== Protein abundance in mouse oocytes and preimplantation embryos cultured in SILAC-adapted KSOM, all stages pooled [1-436 of 2619] ==

Oocytes from superovulated B6C3F1 female mice mated to CD1 males were cultured, unfertilized or fertilized, in KSOM medium. In this medium, albumin was replaced by polyvinylpyrrolidone, and arginine and lysine were replaced by heavy-isotope forms, so that newly made protein can be told apart from protein already present in the egg. Oocytes and embryos were collected at stages from the oocyte up to the blastocyst and analysed by mass spectrometry. The study reports that the zona pellucida protein ZP2, long regarded as purely extracellular, also persists as an abundant intracellular pool throughout preimplantation development. This page pools all stages, so it describes the early embryo's proteome as a whole rather than any single stage.

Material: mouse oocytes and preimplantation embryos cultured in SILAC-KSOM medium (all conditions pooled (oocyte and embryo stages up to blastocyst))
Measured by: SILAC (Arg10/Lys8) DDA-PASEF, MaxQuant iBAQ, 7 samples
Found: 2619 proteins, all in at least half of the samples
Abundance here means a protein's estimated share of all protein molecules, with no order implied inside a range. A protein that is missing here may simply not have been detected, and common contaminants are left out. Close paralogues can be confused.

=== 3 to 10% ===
Thymosin beta-10 (Tmsb10).

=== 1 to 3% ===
Elongation factor 1-alpha 1 (Eef1a1); Glycogenin-1 (Gyg1); Histone H4 (H4c1); KH domain-containing protein 3 (Khdc3); L-lactate dehydrogenase B chain (Ldhb); Nucleoplasmin-2 (Npm2); ADP-sugar pyrophosphatase (Nudt5); Inactive protein-arginine deiminase type-6 (Padi6); S-phase kinase-associated protein 1 (Skp1); Spindlin-1 (Spin1); Tubulin alpha-1C chain (Tuba1c); Zinc finger BED domain-containing protein 3 (Zbed3).

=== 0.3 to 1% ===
Actin, cytoplasmic 2 (Actg1); Annexin A7 (Anxa7); ATP synthase F(1) complex catalytic subunit beta, mitochondrial (Atp5f1b); Bcl-2-like protein 10 (Bcl2l10); Calcium-regulated heat stable protein 1 (Carhsp1); Cofilin-1 (Cfl1); CDGSH iron-sulfur domain-containing protein 1 (Cisd1); Creatine kinase B-type (Ckb); Lambda-crystallin homolog (Cryl1); DNA (cytosine-5)-methyltransferase 1 (Dnmt1); Developmental pluripotency-associated protein 5A (Dppa5a); Eukaryotic translation initiation factor 5A-1 (Eif5a); Elongin-C (Eloc); F-box and WD-40 domain protein 21 (Fbxw21); F-box and WD-40 domain protein 24 (Fbxw24); Glyceraldehyde-3-phosphate dehydrogenase (Gapdh); Heat shock protein HSP 90-alpha (Hsp90aa1); Endoplasmin (Hsp90b1); Endoplasmic reticulum chaperone BiP (Hspa5); Heat shock cognate 71 kDa protein (Hspa8); 60 kDa heat shock protein, mitochondrial (Hspd1); Macrophage migration inhibitory factor (Mif); NACHT, LRR and PYD domains-containing protein 14 (Nlrp14).
NACHT, LRR and PYD domains-containing protein 5 (Nlrp5); 2'-5' oligoadenylate synthetase 1E (Oas1e); Oocyte-expressed protein homolog (Ooep); Pyruvate kinase PKM (Pkm); Cytosolic phospholipase A2 gamma (Pla2g4c); Peptidyl-prolyl cis-trans isomerase A (Ppia); Peroxiredoxin-1 (Prdx1); Peroxiredoxin-2 (Prdx2); Radixin (Rdx); Small ribosomal subunit protein uS10 (Rps20); Ubiquitin-ribosomal protein eS31 fusion protein (Rps27a/Uba52/Ubb/…); Small ribosomal subunit protein eS28 (Rps28); Superoxide dismutase [Cu-Zn] (Sod1); Tubulin-specific chaperone A (Tbca); T-cell leukemia/lymphoma protein 1A (Tcl1a); Transducin-like enhancer protein 6 (Tle6); Translationally-controlled tumor protein (Tpt1); Tubulin beta-4B chain (Tubb4b/Tubb4a); Ubiquitin-conjugating enzyme E2 D2 (Ube2d2/Ube2d3); Ubiquitin-conjugating enzyme E2 K (Ube2k); E2 ubiquitin-conjugating enzyme (Ube2q2l); E3 ubiquitin-protein ligase UHRF1 (Uhrf1); 14-3-3 protein epsilon (Ywhae).
Zona pellucida sperm-binding protein 2 (Zp2).

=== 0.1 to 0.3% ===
Adenylosuccinate synthetase isozyme 2 (Adss2); Activator of 90 kDa heat shock protein ATPase homolog 1 (Ahsa1); Adenylate kinase 2, mitochondrial (Ak2); Adenylate kinase 4, mitochondrial (Ak4); Aldo-keto reductase family 1 member A1 (Akr1a1); Aldo-keto reductase family 1 member B1 (Akr1b1); Aldehyde dehydrogenase, mitochondrial (Aldh2); 4-trimethylaminobutyraldehyde dehydrogenase (Aldh9a1); Fructose-bisphosphate aldolase A (Aldoa); Rho GDP-dissociation inhibitor 1 (Arhgdia); ADP-ribosylation factor-like protein 8B (Arl8b); Copper transport protein ATOX1 (Atox1).
ATP synthase F(1) complex subunit alpha, mitochondrial (Atp5f1a); ATP synthase peripheral stalk subunit d, mitochondrial (Atp5pd); Barrier-to-autointegration factor (Banf1); Bisphosphoglycerate mutase (Bpgm); Cullin-associated NEDD8-dissociated protein 1 (Cand1); Calnexin (Canx); T-complex protein 1 subunit beta (Cct2); T-complex protein 1 subunit epsilon (Cct5); T-complex protein 1 subunit zeta (Cct6a); Clathrin heavy chain 1 (Cltc); COP9 signalosome complex subunit 5 (Cops5); Cytochrome c oxidase subunit 4 isoform 1, mitochondrial (Cox4i1).
Cytochrome c oxidase subunit 6A1, mitochondrial (Cox6a1); Cullin-1 (Cul1); Cytochrome b5 (Cyb5a); Cytochrome b5 type B (Cyb5b); Acyl-CoA-binding protein (Dbi); DNA damage-binding protein 1 (Ddb1); Dihydrolipoyl dehydrogenase, mitochondrial (Dld); Elongation factor 1-beta (Eef1b); Elongation factor 1-delta (Eef1d); Elongation factor 1-gamma (Eef1g); Elongation factor 2 (Eef2); Eukaryotic initiation factor 4A-I (Eif4a1).
Elongin-B (Elobl); Alpha-enolase (Eno1); Fatty acid-binding protein 5 (Fabp5); F-box and WD-40 domain protein 14 (Fbxw14); Expressed sequence C85627 (Fbxw18); F-box and WD-40 domain protein 19 (Fbxw19); Peptidyl-prolyl cis-trans isomerase FKBP1A (Fkbp1a); Ferritin (Ftdc1); Ferritin (Ftdc2); Glucose-6-phosphate 1-dehydrogenase X (G6pdx); Rab GDP dissociation inhibitor beta (Gdi2); Lysophospholipase D GDPD1 (Gdpd1).
Glutathione S-transferase A4 (Gsta4); Glutathione S-transferase Mu 5 (Gstm5); Glutathione S-transferase theta-2 (Gstt2); Histone H2A type 2-C (H2ac20/Hist2h2aa1/H2ac12/…); High mobility group protein B2 (Hmgb2); Hypoxanthine-guanine phosphoribosyltransferase (Hprt1); 3-hydroxyacyl-CoA dehydrogenase type-2 (Hsd17b10); Heat shock protein HSP 90-beta (Hsp90ab1); 10 kDa heat shock protein, mitochondrial (Hspe1); Alpha-ketoglutarate dehydrogenase component 4 (Kgd4); Importin subunit beta-1 (Kpnb1); Ragulator complex protein LAMTOR5 (Lamtor5).
L-lactate dehydrogenase A chain (Ldha); E3 ubiquitin-protein ligase MARCHF5 (Marchf5); Malate dehydrogenase, mitochondrial (Mdh2); Inositol oxygenase (Miox); Cytochrome c oxidase subunit 2 (Mtco2); Phosphatidylinositol-3,5-bisphosphate 3-phosphatase MTMR14 (Mtmr14); Myosin light polypeptide 6 (Myl6); Nucleosome assembly protein 1-like 4 (Nap1l4); Cytochrome c oxidase subunit NDUFA4 (Ndufa4); NACHT (Nlrp2); NACHT, LRR and PYD domains-containing protein 4F (Nlrp4f); NACHT, LRR and PYD domains-containing protein 9B (Nlrp9b).
2-oxoglutarate dehydrogenase complex component E1 (Ogdh); Ubiquitin thioesterase OTUB1 (Otub1); Protein disulfide-isomerase (P4hb); Protein kinase C and casein kinase substrate in neurons protein 2 (Pacsin2); Peroxisomal N(1)-acetyl-spermine/spermidine oxidase (Paox); Programmed cell death protein 5 (Pdcd5); Protein disulfide-isomerase A3 (Pdia3); Protein disulfide-isomerase A6 (Pdia6); Phosphatidylethanolamine-binding protein 1 (Pebp1); Profilin-1 (Pfn1); Phosphoglycerate mutase 1 (Pgam1); CDP-diacylglycerol--glycerol-3-phosphate 3-phosphatidyltransferase, mitochondrial (Pgs1).
Prohibitin 1 (Phb1); Phospholipase A-2-activating protein (Plaa); Serine/threonine-protein phosphatase PP1-gamma catalytic subunit (Ppp1cc); Peroxiredoxin-6 (Prdx6); Proteasome subunit alpha type-5 (Psma5); Proteasome subunit beta type-3 (Psmb3); Prothymosin alpha (Ptma); Ras-related protein Rab-1A (Rab1a); Ras-related protein Rap-1b (Rap1b/Rap1a); Histone-binding protein RBBP7 (Rbbp7); E3 ubiquitin-protein ligase RNF114 (Rnf114); Large ribosomal subunit protein uL22 (Rpl17).
Large ribosomal subunit protein uL23 (Rpl23a); Large ribosomal subunit protein eL8 (Rpl7a); Large ribosomal subunit protein P1 (Rplp1); Large ribosomal subunit protein P2 (Rplp2); Small ribosomal subunit protein eS10 (Rps10); Small ribosomal subunit protein eS12 (Rps12); Small ribosomal subunit protein eS17 (Rps17); Small ribosomal subunit protein uS13 (Rps18); Small ribosomal subunit protein eS21 (Rps21); ADP/ATP translocase 2 (Slc25a5); Small nuclear ribonucleoprotein Sm D1 (Snrpd1); Hsc70-interacting protein (St13).
Stress-induced-phosphoprotein 1 (Stip1); Protein SGT1 homolog (Sugt1); Protein TCL1B1 (Tcl1b1); Protein TCL1B3 (Tcl1b3); Transmembrane emp24 domain-containing protein 10 (Tmed10); Mitochondrial import receptor subunit TOM34 (Tomm34); Tumor protein D54 (Tpd52l2); Thiopurine S-methyltransferase (Tpmt); Tubulin beta-2B chain (Tubb2b); Ubiquitin-like modifier-activating enzyme 1 (Uba1); Ubiquilin-1 (Ubqln1); Ubiquitin carboxyl-terminal hydrolase isozyme L1 (Uchl1).
Vesicle-associated membrane protein-associated protein A (Vapa); Y-box-binding protein 2 (Ybx2); 14-3-3 protein gamma (Ywhag); 14-3-3 protein theta (Ywhaq); 14-3-3 protein zeta/delta (Ywhaz); Zona pellucida sperm-binding protein 3 (Zp3).

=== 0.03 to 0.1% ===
Alpha-aminoadipic semialdehyde synthase, mitochondrial (Aass); Acetyl-CoA acetyltransferase, mitochondrial (Acat1); Low molecular weight phosphotyrosine protein phosphatase (Acp1); Alpha-actinin-4 (Actn4); Actin-related protein 2 (Actr2); Actin-related protein 3 (Actr3); Adenosine deaminase (Ada); Adenosine kinase (Adk); Adenosylhomocysteinase (Ahcy); Aflatoxin B1 aldehyde reductase member 2 (Akr7a2); Delta-aminolevulinic acid dehydratase (Alad); Alpha-aminoadipic semialdehyde dehydrogenase (Aldh7a1); Annexin A6 (Anxa6); AP-1 complex subunit beta-1 (Ap1b1); Acylamino-acid-releasing enzyme (Apeh); Coatomer subunit delta (Arcn1); ADP-ribosylation factor 5 (Arf5); Arginase-2, mitochondrial (Arg2).
ADP-ribosylation factor-like protein 3 (Arl3); Astacin-like metalloendopeptidase (Astl); Atlastin-1 (Atl1); ATP synthase F(1) complex subunit gamma, mitochondrial (Atp5f1c); ATP synthase F(0) complex subunit e, mitochondrial (Atp5me); ATP synthase F(0) complex subunit g, mitochondrial (Atp5mg); ATP synthase F(0) complex subunit k, mitochondrial (Atp5mk); ATP synthase peripheral stalk subunit b, mitochondrial (Atp5pb); V-type proton ATPase subunit F (Atp6v1f); Transcription factor BTF3 homolog 4 (Btf3l4); Mitotic checkpoint serine/threonine-protein kinase BUB1 beta (Bub1b); Complement component 1 Q subcomponent-binding protein, mitochondrial (C1qbp); Calreticulin (Calr); Adenylyl cyclase-associated protein 1 (Cap1); F-actin-capping protein subunit alpha-1 (Capza1); T-complex protein 1 subunit gamma (Cct3); T-complex protein 1 subunit delta (Cct4); T-complex protein 1 subunit eta (Cct7).
T-complex protein 1 subunit theta (Cct8); Cell division control protein 42 homolog (Cdc42); Cyclin-dependent kinase 1 (Cdk1); Cysteine dioxygenase type 1 (Cdo1); Cofilin-2 (Cfl2); MICOS complex subunit Mic25 (Chchd6); Cyclin-dependent kinases regulatory subunit 2 (Cks2); UMP-CMP kinase (Cmpk1); Calponin-3 (Cnn3); Coatomer subunit beta (Copb1); Coatomer subunit epsilon (Cope); COP9 signalosome complex subunit 2 (Cops2); COP9 signalosome complex subunit 3 (Cops3); COP9 signalosome complex subunit 4 (Cops4); COP9 signalosome complex subunit 6 (Cops6); COP9 signalosome complex subunit 7a (Cops7a); Cysteine-rich protein 2 (Crip2); Ketimine reductase mu-crystallin (Crym).
Casein kinase II subunit alpha (Csnk2a1); CTP synthase 1 (Ctps1); NADH-cytochrome b5 reductase 3 (Cyb5r3); Cytochrome c1, heme protein, mitochondrial (Cyc1); Cytochrome c, somatic (Cycs); ATP-dependent RNA helicase DDX19A (Ddx19a); ATP-dependent RNA helicase DDX3X (Ddx3x/D1Pas1); Probable ATP-dependent RNA helicase DDX6 (Ddx6); Dihydrolipoyllysine-residue acetyltransferase component of pyruvate dehydrogenase complex, mitochondrial (Dlat); Dihydrolipoyllysine-residue succinyltransferase component of 2-oxoglutarate dehydrogenase complex, mitochondrial (Dlst); DnaJ homolog subfamily A member 1 (Dnaja1); DnaJ homolog subfamily A member 2 (Dnaja2); DnaJ homolog subfamily A member 4 (Dnaja4); Dynamin-1-like protein (Dnm1l); Destrin (Dstn); Dynein light chain Tctex-type 1 (Dynlt1); Proteasome adapter and scaffold protein ECM29 (Ecpas); Eukaryotic translation initiation factor 1 (Eif1/Eif1b).
Eukaryotic translation initiation factor 1A, X-chromosomal (Eif1ax); Eukaryotic translation initiation factor 2 subunit 1 (Eif2s1); Eukaryotic translation initiation factor 2 subunit 2 (Eif2s2); Eukaryotic translation initiation factor 2 subunit 3, X-linked (Eif2s3x); Eukaryotic translation initiation factor 3 subunit J-A (Eif3j1/Eif3j2); Enhancer of rudimentary homolog (Erh); Electron transfer flavoprotein subunit alpha, mitochondrial (Etfa); EZH inhibitory protein (Ezhip); Oxaloacetate tautomerase Fahd2a, mitochondrial (Fahd2a); Protein FAM3C (Fam3c); Fructose-1,6-bisphosphatase 1 (Fbp1); F-box/WD repeat-containing protein 15 (Fbxw15); F-box and WD-40 domain protein 16 (Fbxw16); F-box and WD-40 domain protein 22 (Fbxw22); Mitochondrial fission 1 protein (Fis1); Peptidyl-prolyl cis-trans isomerase FKBP2 (Fkbp2); Filamin-B (Flnb); Ras GTPase-activating protein-binding protein 2 (G3bp2).
Glutamine amidotransferase-like class 1 domain-containing protein 3, mitochondrial (Gatd3); 2-amino-3-ketobutyrate coenzyme A ligase, mitochondrial (Gcat); Guanine deaminase (Gda); ATPase GET3 (Get3); Glutaredoxin-3 (Glrx3); GDP-mannose 4,6 dehydratase (Gmds); Glucosamine-6-phosphate deaminase 2 (Gnpda2); Glucose-6-phosphate isomerase (Gpi); COP9 signalosome complex subunit 1 (Gps1); Glyoxylate reductase/hydroxypyruvate reductase (Grhpr); Glutathione S-transferase P 1 (Gstp1); Histone H2B type 2-E (H2bc21/H2bu2/H2bc26); Adenosine 5'-monophosphoramidase HINT1 (Hint1); Heterogeneous nuclear ribonucleoprotein A1 (Hnrnpa1); Heterogeneous nuclear ribonucleoproteins A2/B1 (Hnrnpa2b1); Heterogeneous nuclear ribonucleoprotein A3 (Hnrnpa3); Heterogeneous nuclear ribonucleoprotein H (Hnrnph1); Heterogeneous nuclear ribonucleoprotein K (Hnrnpk).
Heat shock factor-binding protein 1 (Hsbp1); Peroxisomal multifunctional enzyme type 2 (Hsd17b4); Heat shock 70 kDa protein 4 (Hspa4); Stress-70 protein, mitochondrial (Hspa9); Heat shock protein 105 kDa (Hsph1); Hypoxia up-regulated protein 1 (Hyou1); Isocitrate dehydrogenase [NADP] cytoplasmic (Idh1); Isocitrate dehydrogenase [NAD] subunit alpha, mitochondrial (Idh3a); Isocitrate dehydrogenase (Idh3b); MICOS complex subunit Mic60 (Immt); Inosine-5'-monophosphate dehydrogenase 2 (Impdh2); Importin-5 (Ipo5); Inositol-3-phosphate synthase 1 (Isyna1); Jupiter microtubule associated homolog 2 (Jpt2); Kelch repeat and BTB domain-containing protein 8 (Kbtbd8); Lysosome-associated membrane glycoprotein 1 (Lamp1); Ragulator complex protein LAMTOR3 (Lamtor3); Plastin-2 (Lcp1).
L-lactate dehydrogenase C chain (Ldhc); Vesicular integral-membrane protein VIP36 (Lman2); Lon protease homolog, mitochondrial (Lonp1); U6 snRNA-associated Sm-like protein LSm2 (Lsm2); LYR motif-containing protein 4 (Lyrm4); Mitotic spindle assembly checkpoint protein MAD2A (Mad2l1); Microtubule-associated protein RP/EB family member 1 (Mapre1); Microtubule-associated protein RP/EB family member 2 (Mapre2); Enoyl-[acyl-carrier-protein] reductase, mitochondrial (Mecr); Major vault protein (Mvp); Myosin-9 (Myh9); Myosin regulatory light chain 12B (Myl12b); Nucleosome assembly protein 1-like 1 (Nap1l1); Neutral cholesterol ester hydrolase 1 (Nceh1); Protein NipSnap homolog 2 (Nipsnap2); NACHT, LRR and PYD domains-containing protein 4B (Nlrp4b); NACHT, LRR and PYD domains-containing protein 9A (Nlrp9a); Nucleoside diphosphate kinase B (Nme2).
Vesicle-fusing ATPase (Nsf); NSFL1 cofactor p47 (Nsfl1c); Nuclear migration protein nudC (Nudc); Nuclear transport factor 2 (Nutf2); Inactive 2'-5'-oligoadenylate synthase 1D (Oas1d); oxoglutarate dehydrogenase (succinyl-transferring) (Ogdhl); Oog4 protein (Oog4); Platelet-activating factor acetylhydrolase IB subunit alpha2 (Pafah1b2); Platelet-activating factor acetylhydrolase IB subunit alpha1 (Pafah1b3); Parkinson disease protein 7 homolog (Park7); Poly(rC)-binding protein 1 (Pcbp1); Protein-L-isoaspartate(D-aspartate) O-methyltransferase (Pcmt1); Proliferating cell nuclear antigen (Pcna); Programmed cell death 6-interacting protein (Pdcd6ip); Pyruvate dehydrogenase E1 component subunit beta, mitochondrial (Pdhb); Protein disulfide-isomerase A4 (Pdia4); Peroxisomal trans-2-enoyl-CoA reductase (Pecr); Prefoldin subunit 1 (Pfdn1).
Prefoldin subunit 5 (Pfdn5); Prefoldin subunit 6 (Pfdn6); Profilin-2 (Pfn2); Phosphoglycerate kinase 1 (Pgk1); 6-phosphogluconolactonase (Pgls); DNA-directed RNA polymerase II subunit RPB7 (Polr2g); Inorganic pyrophosphatase (Ppa1); Serine/threonine-protein phosphatase 2A catalytic subunit alpha isoform (Ppp2ca/Ppp2cb); Serine/threonine-protein phosphatase 2A 65 kDa regulatory subunit A alpha isoform (Ppp2r1a); PRAME like 29 (Pramel29); Peroxiredoxin-4 (Prdx4); Exopolyphosphatase PRUNE1 (Prune1); Proteasome subunit alpha type-2 (Psma2); Proteasome subunit alpha type-6 (Psma6); Proteasome subunit beta type-1 (Psmb1); Proteasome subunit beta type-2 (Psmb2); Proteasome subunit beta type-5 (Psmb5); 26S proteasome non-ATPase regulatory subunit 5 (Psmd5).
Pyrroline-5-carboxylate reductase 3 (Pycr3); Ras-related protein Rab-11B (Rab11b); Ras-related protein Rab-14 (Rab14); Ras-related protein Rab-1B (Rab1b); Ras-related protein Rab-21 (Rab21); Ras-related protein Rab-2A (Rab2a/Rab2b); Ras-related protein Rab-7a (Rab7a); UV excision repair protein RAD23 homolog B (Rad23b); GTP-binding nuclear protein Ran (Ran/Rasl2-9); Ran-specific GTPase-activating protein (Ranbp1); Riboflavin kinase (Rfk); Ret finger protein-like 4A (Rfpl4a); Transforming protein RhoA (Rhoa); Rhophilin-2 (Rhpn2); 2-iminobutanoate/2-iminopropanoate deaminase (Rida); Large ribosomal subunit protein uL1 (Rpl10a); Large ribosomal subunit protein uL5 (Rpl11); Large ribosomal subunit protein uL11 (Rpl12).
Large ribosomal subunit protein eL14 (Rpl14); Large ribosomal subunit protein eL18 (Rpl18); Large ribosomal subunit protein uL14 (Rpl23); Large ribosomal subunit protein eL32 (Rpl32); Large ribosomal subunit protein uL18 (Rpl5); Large ribosomal subunit protein eL6 (Rpl6); Dolichyl-diphosphooligosaccharide--protein glycosyltransferase subunit 1 (Rpn1); Dolichyl-diphosphooligosaccharide--protein glycosyltransferase subunit 2 (Rpn2); Small ribosomal subunit protein uS15 (Rps13); Small ribosomal subunit protein uS11 (Rps14); Small ribosomal subunit protein eS19 (Rps19); Small ribosomal subunit protein uS5 (Rps2); Small ribosomal subunit protein eS24 (Rps24); Small ribosomal subunit protein uS3 (Rps3); Small ribosomal subunit protein eS1 (Rps3a); Small ribosomal subunit protein eS4 (Rps4x); Small ribosomal subunit protein eS7 (Rps7); RUN and FYVE domain-containing protein 1 (Rufy1).
14-3-3 protein sigma (Sfn); Superoxide dismutase [Mn], mitochondrial (Sod2); Stomatin-like protein 2, mitochondrial (Stoml2); Activated RNA polymerase II transcriptional coactivator p15 (Sub1); Transforming acidic coiled-coil-containing protein 3 (Tacc3); Transaldolase (Taldo1); TBC1 domain family member 15 (Tbc1d15); T-complex protein 1 subunit alpha (Tcp1); Thimet oligopeptidase (Thop1); Transketolase (Tkt); Transmembrane emp24 domain-containing protein 2 (Tmed2); Transmembrane protein 14C (Tmem14c); Tumor protein D52 (Tpd52); Triosephosphate isomerase (Tpi1); Transcription intermediary factor 1-beta (Trim28); Tetratricopeptide repeat protein 9C (Ttc9c); Elongation factor Tu, mitochondrial (Tufm); Thioredoxin domain-containing protein 5 (Txndc5).
SUMO-conjugating enzyme UBC9 (Ube2i); Ubiquitin-conjugating enzyme E2 N (Ube2n); Ubiquitin-conjugating enzyme E2 variant 2 (Ube2v2); Ubiquitin domain-containing protein UBFD1 (Ubfd1); Ubiquitin carboxyl-terminal hydrolase isozyme L3 (Uchl3/Uchl4); Cytochrome b-c1 complex subunit 7 (Uqcrb); Cytochrome b-c1 complex subunit 1, mitochondrial (Uqcrc1); Cytochrome b-c1 complex subunit 2, mitochondrial (Uqcrc2); Prefoldin subunit 3 (Vbp1); Transitional endoplasmic reticulum ATPase (Vcp); Non-selective voltage-gated ion channel VDAC2 (Vdac2); Non-selective voltage-gated ion channel VDAC3 (Vdac3); Vacuolar ATPase assembly protein VMA22 (Vma22); WD repeat-containing protein 1 (Wdr1); 14-3-3 protein beta/alpha (Ywhab); Zona pellucida sperm-binding protein 1 (Zp1).

The most abundant proteins include the maternal-effect subcortical maternal complex (Padi6, Khdc3, Ooep, Nlrp5, Tle6, Zbed3) and nucleoplasmin-2 (Npm2), which are hallmarks of mouse oocytes and cleavage-stage embryos. The zona pellucida protein Zp2 also ranks high; some samples were lysed with the zona in place, so part of this signal may come from the zona itself. Epigenetic regulators inherited from the egg, such as Uhrf1 and Dnmt1, are also prominent.